# CTHT_0029600, Proteasome alpha-type subunits domain-containing protein in Chaetomium thermophilum

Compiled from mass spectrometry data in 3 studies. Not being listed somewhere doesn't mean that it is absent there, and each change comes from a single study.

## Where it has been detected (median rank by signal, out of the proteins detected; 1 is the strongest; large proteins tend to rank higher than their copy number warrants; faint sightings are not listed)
- mycelium; no. 460 of 3700 (1 study)
- cultured cells; no. 710 of 5000 (1 study)

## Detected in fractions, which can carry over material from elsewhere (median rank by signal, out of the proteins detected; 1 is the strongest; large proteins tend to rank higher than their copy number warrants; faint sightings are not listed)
- cultured cells, high-molecular-weight SEC fractions; no. 110 of 3000 (1 study)